## TFG1, Transcription initiation factor IIF subunit alpha in Saccharomyces cerevisiae

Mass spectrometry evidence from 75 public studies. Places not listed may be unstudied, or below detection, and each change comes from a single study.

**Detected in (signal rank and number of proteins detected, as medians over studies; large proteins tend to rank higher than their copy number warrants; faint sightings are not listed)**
  cultured cells — #1400 of 3300 (65 studies, middle half 1100 to 1600)
  meiotic cells — #1500 of 2600 (1 study)

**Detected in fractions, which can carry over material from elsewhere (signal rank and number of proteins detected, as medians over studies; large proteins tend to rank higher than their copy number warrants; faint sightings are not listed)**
  cultured cells, crude membranes — #730 of 3500 (1 study)
  cultured cells, nucleus — #880 of 3400 (1 study)
  cultured cells, chromatin — #1100 of 4300 (2 studies, 1000 to 1200)

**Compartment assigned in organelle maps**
  nucleus — yeast cells

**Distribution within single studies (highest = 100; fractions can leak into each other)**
  fractions of cultured cells: whole 100, crude membranes 68, ER membranes, Rtn1 immunoisolation 53, carbonate-washed membranes 15
  fractions of cultured cells: 30 kDa filter retentate 100, 50 kDa filter retentate 58, 100 kDa filter retentate 39
  fractions of cultured cells: cytosol 100, 1,000 g pellet 57, 78,000 g pellet 56, 3,000 g pellet 44, down to 12,000 g pellet 25

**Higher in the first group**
  Saccharomyces cerevisiae BY4741 yeast cells; spe1 deletion vs wild type, both under 6 h nitrogen starvation: 1.7x (n=4)

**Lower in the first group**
  chromatin fraction of alpha-factor G1-arrested Saccharomyces cerevisiae cells; Zeocin vs untreated, in wild-type cells: 2.7x (n=3)
  Saccharomyces cerevisiae cells; 37 °C for 60 min vs 25 °C, Hsf1-depleted Msn2/4-deleted cells: 2.6x (n=3)
  Saccharomyces cerevisiae cells; Hsf1 depletion with Msn2/Msn4 deletion vs wild type, at 37 °C for 60 min: 2.1x (n=3)

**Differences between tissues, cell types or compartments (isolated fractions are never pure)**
  Saccharomyces cerevisiae cells expressing Elo3 bait grown in SCD complete medium; Elo3-isolated ER membranes vs whole cell lysate: 4.5x lower (n=3)
  Saccharomyces cerevisiae cells expressing Rtn1 bait grown in SCD complete medium; Rtn1-isolated ER membranes vs whole cell lysate: 4.4x lower (n=3)

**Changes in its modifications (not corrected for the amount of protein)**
  S19 phosphorylation (P41895): Saccharomyces cerevisiae cells grown in synthetic dextrose complete medium; rim15 deletion vs wild type, both treated with rapamycin for 1 h: 2.9x lower (n=3)
  S19 phosphorylation (P41895): Saccharomyces cerevisiae wild-type cells grown in synthetic dextrose complete medium; nitrogen starvation vs exponential growth, wild type: 1.9x lower (n=6)
  S198 phosphorylation (P41895): Saccharomyces cerevisiae cells grown in synthetic dextrose complete medium; rapamycin for 1 h vs untreated, in npr1 deletion cells: 1.6x higher (n=3)
  S198 phosphorylation (P41895): Saccharomyces cerevisiae BY4741 cells; starvation vs exponential growth: 34x higher (n=2)
  S41 phosphorylation (P41895): Saccharomyces cerevisiae cells grown in synthetic dextrose complete medium; rapamycin for 1 h vs untreated, in npr1 deletion cells: 1.9x higher (n=3)
  S41 phosphorylation (P41895): Saccharomyces cerevisiae wild-type cells grown in synthetic dextrose complete medium; nitrogen starvation vs exponential growth, wild type: 2.2x higher (n=6)
  S515 phosphorylation (P41895): Saccharomyces cerevisiae cells grown in SD medium; 8 days of starvation vs exponential growth, both untreated: 2.9x lower (n=3)
  S515 phosphorylation (P41895): Saccharomyces cerevisiae BY4741 cells; starvation vs exponential growth: 2.4x lower (n=2)
  T200 phosphorylation (P41895): Saccharomyces cerevisiae cells grown in synthetic dextrose complete medium; rapamycin for 1 h vs untreated, in npr1 deletion cells: 1.6x higher (n=3)
  T200 phosphorylation (P41895): Saccharomyces cerevisiae cells grown in SD medium; 8 days of starvation vs exponential growth, both untreated: 3.8x higher (n=3)
  T200 phosphorylation (P41895): Saccharomyces cerevisiae cells grown in SD medium; heat shock vs exponential growth, both untreated: 2.4x higher (n=3)
  T200 phosphorylation (P41895): Saccharomyces cerevisiae BY4741 cells; starvation vs exponential growth: 3.5x higher (n=2)
  T202 phosphorylation (P41895): Saccharomyces cerevisiae wild-type cells grown in synthetic dextrose complete medium; nitrogen starvation vs exponential growth, wild type: 2.3x higher (n=6)
  T673 phosphorylation (P41895): Saccharomyces cerevisiae cells grown in synthetic dextrose complete medium; rapamycin for 1 h vs untreated, in npr1 deletion cells: 2.9x higher (n=3)
  T673 phosphorylation (P41895): Saccharomyces cerevisiae wild-type cells grown in synthetic dextrose complete medium; nitrogen starvation vs exponential growth, wild type: 1.9x higher (n=6)